# GAF domain nucleotide-binding protein (NCU01163) in Neurospora crassa

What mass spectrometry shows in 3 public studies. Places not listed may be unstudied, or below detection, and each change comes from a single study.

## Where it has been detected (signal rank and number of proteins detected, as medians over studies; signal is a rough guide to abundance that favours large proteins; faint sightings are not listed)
- conidia	#1700 of 3600 (1 study)
- cultured cells	#1700 of 3200 (2 studies)
- mycelium	#1900 of 3600 (1 study)